**Peptidase M20 dimerisation domain-containing protein (CHLRE_12g560800v5), Chlamydomonas reinhardtii**

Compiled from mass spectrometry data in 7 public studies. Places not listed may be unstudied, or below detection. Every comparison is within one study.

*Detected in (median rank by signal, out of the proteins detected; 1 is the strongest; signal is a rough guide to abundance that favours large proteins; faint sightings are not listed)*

• cultured cells	no. 1900 of 4500 (6 studies, 920 to 3900)

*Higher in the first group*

• Chlamydomonas reinhardtii CC-4349 cells grown photoautotrophically; very low CO2 (24 h) vs high CO2, in wild type: 4-fold (n=6)
• Chlamydomonas reinhardtii CC-4349 cells grown photoautotrophically; very low CO2 (24 h) vs high CO2, in CP12 deletion mutant: 2.2-fold (n=6)